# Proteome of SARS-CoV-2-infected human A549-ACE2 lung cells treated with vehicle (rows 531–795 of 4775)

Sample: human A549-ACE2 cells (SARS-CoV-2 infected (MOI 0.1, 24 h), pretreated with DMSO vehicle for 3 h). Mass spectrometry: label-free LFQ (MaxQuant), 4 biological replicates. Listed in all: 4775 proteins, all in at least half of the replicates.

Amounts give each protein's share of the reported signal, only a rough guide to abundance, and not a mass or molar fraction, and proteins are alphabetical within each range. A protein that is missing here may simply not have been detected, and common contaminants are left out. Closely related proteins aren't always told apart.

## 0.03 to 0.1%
ATP synthase peripheral stalk subunit d, mitochondrial (ATP5PD) [O75947]; Coatomer subunit beta (COPB1) [P53618]; Leucine-rich repeat flightless-interacting protein 1 (LRRFIP1) [Q32MZ4]; FACT complex subunit SSRP1 (SSRP1) [Q08945].

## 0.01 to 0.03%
ATP-binding cassette sub-family E member 1 (ABCE1) [P61221]; 3-ketoacyl-CoA thiolase, mitochondrial (ACAA2) [P42765]; Acetyl-CoA carboxylase 1 (ACACA) [Q13085]; Apoptotic chromatin condensation inducer in the nucleus (ACIN1) [Q9UKV3]; Cytoplasmic aconitate hydratase (ACO1) [P21399]; Acyl-coenzyme A thioesterase 1 (ACOT1/ACOT2) [Q86TX2]; Fatty acid CoA ligase Acsl3 (ACSL3) [O95573]; Alpha-centractin (ACTR1A) [P61163]; Double-stranded RNA-specific adenosine deaminase (ADAR) [P55265]; Alcohol dehydrogenase class-3 (ADH5) [P11766]; Aminoacyl tRNA synthase complex-interacting multifunctional protein 1 (AIMP1) [Q12904]; A-kinase anchor protein 12 (AKAP12) [Q02952]; Delta-1-pyrroline-5-carboxylate synthase (ALDH18A1) [P54886]; Aldehyde dehydrogenase, mitochondrial (ALDH2) [P05091]; Alpha-aminoadipic semialdehyde dehydrogenase (ALDH7A1) [P49419]; 4-trimethylaminobutyraldehyde dehydrogenase (ALDH9A1) [P49189]; Annexin A11 (ANXA11) [P50995]; Adipocyte plasma membrane-associated protein (APMAP) [Q9HDC9]; Coatomer subunit delta (ARCN1) [P48444]; ADP-ribosylation factor GTPase-activating protein 1 (ARFGAP1) [Q8N6T3]; Asparagine synthetase [glutamine-hydrolyzing] (ASNS) [P08243]; Atlastin-3 (ATL3) [Q6DD88].
Plasma membrane calcium-transporting ATPase 1 (ATP2B1) [P20020]; ATP synthase F(1) complex subunit gamma, mitochondrial (ATP5F1C) [P36542]; V-type proton ATPase catalytic subunit A (ATP6V1A) [P38606]; Ataxin-2-like protein (ATXN2L) [Q8WWM7]; BAG family molecular chaperone regulator 3 (BAG3) [O95817]; Transcription factor BTF3 (BTF3) [P20290]; Mitotic checkpoint protein BUB3 (BUB3) [O43684]; eIF5-mimic protein 2 (BZW1) [Q7L1Q6]; eIF5-mimic protein 1 (BZW2) [Q9Y6E2]; F-actin-capping protein subunit alpha-1 (CAPZA1) [P52907]; Cysteine--tRNA ligase, cytoplasmic (CARS1) [P49589]; Caveolin-1 (CAV1) [Q03135]; Cell division cycle and apoptosis regulator protein 1 (CCAR1) [Q8IX12]; Cyclin-dependent kinase 1 (CDK1) [P06493]; Cofilin-2 (CFL2) [Q9Y281]; Cytoskeleton-associated protein 5 (CKAP5) [Q14008]; CAP-Gly domain-containing linker protein 1 (CLIP1) [P30622]; Cytosolic non-specific dipeptidase (CNDP2) [Q96KP4]; Contactin-1 (CNTN1) [Q12860]; Cytochrome c oxidase subunit 4 isoform 1, mitochondrial (COX4I1) [P13073]; Cytochrome c oxidase subunit 5A, mitochondrial (COX5A) [P20674]; Cytochrome c oxidase subunit 6B1 (COX6B1) [P14854].
Copine-3 (CPNE3) [O75131]; Cysteine-rich protein 1 (CRIP1) [P50238]; Rootletin (CROCC) [Q5TZA2]; Cold shock domain-containing protein E1 (CSDE1) [O75534]; Catenin delta-1 (CTNND1) [O60716]; CTP synthase 1 (CTPS1) [P17812]; Cathepsin B (CTSB) [P07858]; Cytochrome b5 type B (CYB5B) [O43169]; CYFIP-related Rac1 interactor B (CYRIB) [Q9NUQ9]; Aspartate--tRNA ligase, cytoplasmic (DARS1) [P14868]; Dynactin subunit 1 (DCTN1) [Q14203]; D-dopachrome decarboxylase (DDT/DDTL) [P30046]; Probable ATP-dependent RNA helicase DDX46 (DDX46) [Q7L014]; Dihydrolipoyl dehydrogenase, mitochondrial (DLD) [P09622]; Dynamin-1-like protein (DNM1L) [O00429]; Early endosome antigen 1 (EEA1) [Q15075]; EF-hand domain-containing protein D2 (EFHD2) [Q96C19]; 116 kDa U5 small nuclear ribonucleoprotein component (EFTUD2) [Q15029]; Epidermal growth factor receptor (EGFR) [P00533]; EH domain-containing protein 1 (EHD1) [Q9H4M9]; EH domain-containing protein 2 (EHD2) [Q9NZN4]; Eukaryotic translation initiation factor 1 (EIF1/EIF1B) [P41567].
Eukaryotic translation initiation factor 1A, X-chromosomal (EIF1AX) [P47813]; Eukaryotic translation initiation factor 3 subunit C (EIF3C/EIF3CL) [Q99613]; Eukaryotic translation initiation factor 3 subunit D (EIF3D) [O15371]; Eukaryotic translation initiation factor 3 subunit E (EIF3E) [P60228]; Eukaryotic translation initiation factor 3 subunit G (EIF3G) [O75821]; Eukaryotic translation initiation factor 3 subunit H (EIF3H) [O15372]; Eukaryotic translation initiation factor 3 subunit L (EIF3L) [Q9Y262]; Eukaryotic translation initiation factor 4 gamma 2 (EIF4G2) [P78344]; Eukaryotic translation initiation factor 5 (EIF5) [P55010]; Eukaryotic translation initiation factor 5B (EIF5B) [O60841]; ELAV-like protein 1 (ELAVL1) [Q15717]; Band 4.1-like protein 1 (EPB41L1) [Q9H4G0]; Enhancer of rudimentary homolog (ERH) [P84090]; S-formylglutathione hydrolase (ESD) [P10768]; Eukaryotic peptide chain release factor subunit 1 (ETF1) [P62495]; Squalene synthase (FDFT1) [P37268]; Flap endonuclease 1 (FEN1) [P39748]; RNA-binding protein FUS (FUS) [P35637]; Trifunctional purine biosynthetic protein adenosine-3 (GART) [P22102]; Glutamate--cysteine ligase catalytic subunit (GCLC) [P48506]; Glutamine--fructose-6-phosphate aminotransferase [isomerizing] 1 (GFPT1) [Q06210]; Glutaredoxin-3 (GLRX3) [O76003].
Guanine nucleotide-binding protein G(I)/G(S)/G(T) subunit beta-2 (GNB2) [P62879]; Guanine nucleotide-binding protein G(I)/G(S)/G(O) subunit gamma-12 (GNG12) [Q9UBI6]; Gelsolin (GSN) [P06396]; Glutathione synthetase (GSS) [P48637]; General transcription factor II-I (GTF2I) [P78347]; Histone H1.3 (H1-3) [P16402]; Histidine--tRNA ligase, cytoplasmic (HARS1) [P12081]; High mobility group protein B3 (HMGB3) [O15347]; Non-histone chromosomal protein HMG-17 (HMGN2) [P05204]; Heterogeneous nuclear ribonucleoprotein U-like protein 1 (HNRNPUL1) [Q9BUJ2]; Hypoxanthine-guanine phosphoribosyltransferase (HPRT1) [P00492]; Heat shock-related 70 kDa protein 2 (HSPA2) [P54652]; Isoleucine--tRNA ligase, mitochondrial (IARS2) [Q9NSE4]; Isocitrate dehydrogenase [NAD] subunit alpha, mitochondrial (IDH3A) [P50213]; Isopentenyl-diphosphate Delta-isomerase 1 (IDI1) [Q13907]; Insulin-like growth factor 2 mRNA-binding protein 1 (IGF2BP1) [Q9NZI8]; Inverted formin-2 (INF2) [Q27J81]; Jupiter microtubule associated homolog 1 (JPT1) [Q9UK76]; Jupiter microtubule associated homolog 2 (JPT2) [Q9H910]; Junction plakoglobin (JUP) [P14923]; KH domain-containing, RNA-binding, signal transduction-associated protein 1 (KHDRBS1) [Q07666]; Kinesin-like protein KIFC1 (KIFC1) [Q9BW19].
Importin subunit alpha-3 (KPNA4) [O00629]; Laminin subunit alpha-5 (LAMA5) [O15230]; Cytosol aminopeptidase (LAP3) [P28838]; La-related protein 1 (LARP1) [Q6PKG0]; Mitochondrial proton/calcium exchanger protein (LETM1) [O95202]; Galectin-3 (LGALS3) [P17931]; Lamin-B2 (LMNB2) [Q03252]; LIM domain only protein 7 (LMO7) [Q8WWI1]; Lon protease homolog, mitochondrial (LONP1) [P36776]; Microtubule-actin cross-linking factor 1, isoforms 1/2/3/4/5 (MACF1) [Q9UPN3]; Core histone macro-H2A.1 (MACROH2A1) [O75367]; Methionine--tRNA ligase, cytoplasmic (MARS1) [P56192]; DNA replication licensing factor MCM2 (MCM2) [P49736]; DNA replication licensing factor MCM4 (MCM4) [P33991]; NADP-dependent malic enzyme (ME1) [P48163]; Methionine aminopeptidase 2 (METAP2) [P50579]; Mitotic interactor and substrate of PLK1 (MISP) [Q8IVT2]; DNA mismatch repair protein Msh6 (MSH6) [P52701]; Cytochrome c oxidase subunit 2 (MT-CO2) [P00403]; Metallothionein-2 (MT2A/MT1G) [P02795]; Protein LYRIC (MTDH) [Q86UE4]; Myotrophin (MTPN) [P58546].
Myosin regulatory light chain 12A (MYL12A) [P19105]; N-alpha-acetyltransferase 15, NatA auxiliary subunit (NAA15) [Q9BXJ9]; Nucleosome assembly protein 1-like 4 (NAP1L4) [Q99733]; Asparagine--tRNA ligase, cytoplasmic (NARS1) [O43776]; NADH-ubiquinone oxidoreductase 75 kDa subunit, mitochondrial (NDUFS1) [P28331]; Protein Niban 2 (NIBAN2) [Q96TA1]; Omega-amidase NIT2 (NIT2) [Q9NQR4]; Neurolysin, mitochondrial (NLN) [Q9BYT8]; Nucleolar and coiled-body phosphoprotein 1 (NOLC1) [Q14978]; 28S rRNA (cytosine(4447)-C(5))-methyltransferase (NOP2) [P46087]; Neuronal cell adhesion molecule (NRCAM) [Q92823]; RNA cytosine C(5)-methyltransferase NSUN2 (NSUN2) [Q08J23]; Nuclear pore complex protein Nup93 (NUP93) [Q8N1F7]; 2-oxoglutarate dehydrogenase complex component E1 (OGDH) [Q02218]; Obg-like ATPase 1 (OLA1) [Q9NTK5]; Ubiquitin thioesterase OTUB1 (OTUB1) [Q96FW1]; Palladin (PALLD) [Q8WX93]; Pterin-4-alpha-carbinolamine dehydratase (PCBD1) [P61457]; Programmed cell death protein 5 (PDCD5) [O14737]; Pyruvate dehydrogenase E1 component subunit alpha, somatic form, mitochondrial (PDHA1) [P08559]; Pyruvate dehydrogenase E1 component subunit beta, mitochondrial (PDHB) [P11177]; Xaa-Pro dipeptidase (PEPD) [P12955].
Profilin-2 (PFN2) [P35080]; Phosphoglucomutase-1 (PGM1) [P36871]; Membrane-associated progesterone receptor component 1 (PGRMC1) [O00264]; Proteolipid protein 2 (PLP2) [Q04941]; Serum paraoxonase/arylesterase 2 (PON2) [Q15165]; Protein phosphatase 1G (PPM1G) [O15355]; Serine/threonine-protein phosphatase PP1-alpha catalytic subunit (PPP1CA) [P62136]; Serine/threonine-protein phosphatase 2A catalytic subunit alpha isoform (PPP2CA) [P67775]; Peroxiredoxin-4 (PRDX4) [Q13162]; Prolyl endopeptidase (PREP) [P48147]; Pre-mRNA-processing factor 19 (PRPF19) [Q9UMS4]; Ribose-phosphate pyrophosphokinase 1 (PRPS1) [P60891]; Protein PRRC2C (PRRC2C) [Q9Y520]; Proteasome subunit alpha type-4 (PSMA4) [P25789]; Proteasome subunit beta type-1 (PSMB1) [P20618]; Proteasome subunit beta type-4 (PSMB4) [P28070]; Proteasome subunit beta type-6 (PSMB6) [P28072]; 26S proteasome non-ATPase regulatory subunit 13 (PSMD13) [Q9UNM6]; 26S proteasome non-ATPase regulatory subunit 3 (PSMD3) [O43242]; 26S proteasome non-ATPase regulatory subunit 4 (PSMD4) [P55036]; Proteasome activator complex subunit 2 (PSME2) [Q9UL46]; Prostaglandin reductase 1 (PTGR1) [Q14914].
Poly(U)-binding-splicing factor PUF60 (PUF60) [Q9UHX1]; Glycogen phosphorylase, liver form (PYGL) [P06737]; Glutamine--tRNA ligase (QARS1) [P47897]; RNA-binding protein Raly (RALY) [Q9UKM9]; Ran-specific GTPase-activating protein (RANBP1) [P43487]; Ran GTPase-activating protein 1 (RANGAP1) [P46060]; Histone-binding protein RBBP4 (RBBP4) [Q09028]; RNA-binding protein 14 (RBM14) [Q96PK6]; Regulator of chromosome condensation (RCC1) [P18754]; Large ribosomal subunit protein uL13 (RPL13A) [P40429]; Large ribosomal subunit protein eL20 (RPL18A) [Q02543]; Large ribosomal subunit protein eL21 (RPL21) [P46778]; Large ribosomal subunit protein eL30 (RPL30) [P62888]; Large ribosomal subunit protein eL32 (RPL32) [P62910]; Large ribosomal subunit protein uL29 (RPL35) [P42766]; Large ribosomal subunit protein eL33 (RPL35A) [P18077]; Large ribosomal subunit protein eL36 (RPL36) [Q9Y3U8]; Dolichyl-diphosphooligosaccharide--protein glycosyltransferase subunit 2 (RPN2) [P04844]; Small ribosomal subunit protein uS19 (RPS15) [P62841]; Small ribosomal subunit protein eS26 (RPS26/RPS26P11) [P62854]; RNA-splicing ligase RtcB homolog (RTCB) [Q9Y3I0]; SUMO-activating enzyme subunit 1 (SAE1) [Q9UBE0].
Scaffold attachment factor B1 (SAFB) [Q15424]; Serine--tRNA ligase, cytoplasmic (SARS1) [P49591]; Protein transport protein Sec31A (SEC31A) [O94979]; Septin-2 (SEPTIN2) [Q15019]; Septin-7 (SEPTIN7) [Q16181]; Serpin H1 (SERPINH1) [P50454]; Splicing factor 3B subunit 2 (SF3B2) [Q13435]; Sideroflexin-1 (SFXN1) [Q9H9B4]; Shootin-1 (SHTN1) [A0MZ66]; S-phase kinase-associated protein 1 (SKP1) [P63208]; Solute carrier family 12 member 2 (SLC12A2) [P55011]; Neutral amino acid transporter B(0) (SLC1A5) [Q15758]; ADP/ATP translocase 3 (SLC25A6) [P12236]; STE20-like serine/threonine-protein kinase (SLK) [Q9H2G2]; Structural maintenance of chromosomes protein 1A (SMC1A) [Q14683]; Structural maintenance of chromosomes protein 2 (SMC2) [O95347]; Structural maintenance of chromosomes protein 4 (SMC4) [Q9NTJ3]; U5 small nuclear ribonucleoprotein 200 kDa helicase (SNRNP200) [O75643]; U1 small nuclear ribonucleoprotein 70 kDa (SNRNP70) [P08621]; U2 small nuclear ribonucleoprotein A' (SNRPA1) [P09661]; NHP2-like protein 1 (SNU13) [P55769]; C-Jun-amino-terminal kinase-interacting protein 4 (SPAG9) [O60271].
Sepiapterin reductase (SPR) [P35270]; Sulfide:quinone oxidoreductase, mitochondrial (SQOR) [Q9Y6N5]; Signal recognition particle 14 kDa protein (SRP14) [P37108]; Signal recognition particle subunit SRP68 (SRP68) [Q9UHB9]; Signal recognition particle subunit SRP72 (SRP72) [O76094]; Serrate RNA effector molecule homolog (SRRT) [Q9BXP5]; Serine/arginine-rich splicing factor 2 (SRSF2) [Q01130]; Serine/arginine-rich splicing factor 7 (SRSF7) [Q16629]; Single-stranded DNA-binding protein, mitochondrial (SSBP1) [Q04837]; Hsc70-interacting protein (ST13/ST13P5) [P50502]; Signal transducer and activator of transcription 1-alpha/beta (STAT1) [P42224]; Stathmin (STMN1) [P16949]; Activated RNA polymerase II transcriptional coactivator p15 (SUB1) [P53999]; Succinate--CoA ligase [ADP/GDP-forming] subunit alpha, mitochondrial (SUCLG1) [P53597]; Sulfotransferase 1A4 (SULT1A4/SULT1A3) [P0DMN0]; Tubulin-specific chaperone A (TBCA) [O75347]; Tubulin-folding cofactor B (TBCB) [Q99426]; Transcription elongation factor A protein 1 (TCEA1) [P23193]; Transmembrane emp24 domain-containing protein 10 (TMED10) [P49755]; 182 kDa tankyrase-1-binding protein (TNKS1BP1) [Q9C0C2]; Mitochondrial import receptor subunit TOM70 (TOMM70) [O94826]; DNA topoisomerase 1 (TOP1) [P11387].
DNA topoisomerase 2-beta (TOP2B) [Q02880]; Translationally-controlled tumor protein (TPT1) [P13693]; Transformer-2 protein homolog beta (TRA2B) [P62995]; Thioredoxin domain-containing protein 17 (TXNDC17) [Q9BRA2]; SUMO-activating enzyme subunit 2 (UBA2) [Q9UBT2]; Ubiquitin-conjugating enzyme E2 L3 (UBE2L3/UBE2L5) [P68036]; Ubiquitin-conjugating enzyme E2 N (UBE2N/UBE2NL) [P61088]; Ubiquitin-conjugating enzyme E2 variant 1 (UBE2V1) [Q13404]; E3 ubiquitin-protein ligase UBR4 (UBR4) [Q5T4S7]; Cytochrome b-c1 complex subunit Rieske, mitochondrial (UQCRFS1/UQCRFS1P1) [P47985]; Ubiquitin carboxyl-terminal hydrolase 14 (USP14) [P54578]; Vesicle-associated membrane protein-associated protein A (VAPA) [Q9P0L0]; Valine--tRNA ligase (VARS1) [P26640]; Synaptic vesicle membrane protein VAT-1 homolog (VAT1) [Q99536]; Non-selective voltage-gated ion channel VDAC3 (VDAC3) [Q9Y277]; 5'-3' exoribonuclease 2 (XRN2) [Q9H0D6]; Y-box-binding protein 3 (YBX3) [P16989]; 14-3-3 protein eta (YWHAH) [Q04917]; Zinc finger CCCH-type antiviral protein 1 (ZC3HAV1) [Q7Z2W4].